# LOC100193705 (Alanine aminotransferase 2 mitochondrial) in Zea mays [A0A1D6KCZ2]

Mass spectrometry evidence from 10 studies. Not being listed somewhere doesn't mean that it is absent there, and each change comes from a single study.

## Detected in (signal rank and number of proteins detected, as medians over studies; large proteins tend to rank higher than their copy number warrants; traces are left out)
- root (Zea mays with Herbaspirillum seropedicae)	#68 of 1000 (1 study)
- leaf	#310 of 1500 (2 studies, 99 to 530)
- root	#390 of 1000 (4 studies, 170 to 580)
- callus	#490 of 1400 (1 study)
- leaf (Zea mays with Bipolaris maydis)	#360 of 680 (1 study)
- embryo	#590 of 1700 (1 study)

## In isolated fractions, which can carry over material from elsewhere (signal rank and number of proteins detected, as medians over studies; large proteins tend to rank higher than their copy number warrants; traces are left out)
- root apoplast, apoplastic fluid	#190 of 1200 (1 study)
- leaf, depleted of abundant proteins	#440 of 2100 (1 study)

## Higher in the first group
- mature zygotic embryos of maize Tuxpeño VS-535 vs immature zygotic embryos of maize Tuxpeño VS-535 | mature embryo vs immature embryo | 1.8-fold (n=3)
- leaves of popcorn maize seedlings of the osmotic-tolerant inbred line 1824-2 | PEG osmotic stress vs control in tolerant line | 4.3-fold (n=3)
- leaves of popcorn maize seedlings of the osmotic-sensitive inbred line 1877-3 | PEG osmotic stress vs control in sensitive line | 6.6-fold (n=3)
- roots of popcorn maize seedlings of the osmotic-sensitive inbred line 1877-3 | PEG osmotic stress vs control in sensitive line | 1.9-fold (n=3)